## S-Glutathionylcysteine

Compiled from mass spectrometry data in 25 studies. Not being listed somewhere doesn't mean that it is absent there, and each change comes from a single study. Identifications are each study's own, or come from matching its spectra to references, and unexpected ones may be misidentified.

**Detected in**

• blood plasma (Homo sapiens) — 4 studies
• red blood cells (Homo sapiens) — 3 studies
• lung (Mus musculus) — 2 studies
• blood plasma (Mus musculus) — 2 studies
• liver (Mus musculus) — 2 studies
• spleen (Mus musculus) — 2 studies
• blood serum (Mus musculus) — 2 studies
• bone marrow-derived macrophages (Mus musculus) — 2 studies
• MCF7 cells (Homo sapiens) — 1 study
• cerebrospinal fluid (Homo sapiens) — 1 study
• blood serum (Homo sapiens) — 1 study
• CD8 CAR-T cells (Homo sapiens) — 1 study
• MDA-MB-453 cells (Homo sapiens) — 1 study
• blood (Homo sapiens) — 1 study
• platelets (Homo sapiens) — 1 study
• A375 cells (Homo sapiens) — 1 study
• A375-VR cells (Homo sapiens) — 1 study
• red blood cells (Homo sapiens with Babesia divergens) — 1 study
• red blood cells (Mus musculus) — 1 study
• heart (Mus musculus) — 1 study
• duodenum (Mus musculus) — 1 study
• brain (Mus musculus) — 1 study
• colon (Mus musculus) — 1 study
• skeletal muscle (tibialis anterior) (Mus musculus) — 1 study
• 4T1 cells (Mus musculus) — 1 study
• blood CD8+ T cells (Mus musculus) — 1 study
• hippocampus (Mus musculus) — 1 study
• kidney (Mus musculus) — 1 study
• CAR-T cells (Mus musculus) — 1 study
• CD8 CAR-T cells (Mus musculus) — 1 study
• bone marrow-derived macrophages (Mus musculus with Escherichia coli) — 1 study
• liver (Rattus norvegicus) — 1 study

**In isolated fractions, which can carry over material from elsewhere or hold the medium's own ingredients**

• culture medium (Homo sapiens) — 1 study

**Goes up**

• 4T1-SkM subline vs parental 4T1 — mouse 4T1 breast cancer cells — 2.5-fold (n=3)
• 11 Gy irradiation vs not irradiated, saline-infused — blood plasma of mice — 2.3-fold (n=4)
• heat-killed E. coli (18 h) vs untreated, in RagA knockout — bone marrow-derived macrophages from tamoxifen-induced Cre RagA knockout mice — 3.1-fold (n=6)
• killed Citrobacter rodentium (4 h) vs untreated — bone marrow-derived macrophages from mice — 2.8-fold (n=4)
• iron dextran infusion vs saline infusion, without irradiation — liver of adult mice — 2-fold (n=4)
• 42 days of cold storage vs 1 day — leukodepleted packed red blood cells from healthy adult donors in ACD-A/AS-3 additive solution, cold-stored — 4.6-fold (n=6)

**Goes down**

• killed Pseudomonas aeruginosa (4 h) vs untreated — bone marrow-derived macrophages from mice — 3.2-fold (n=4)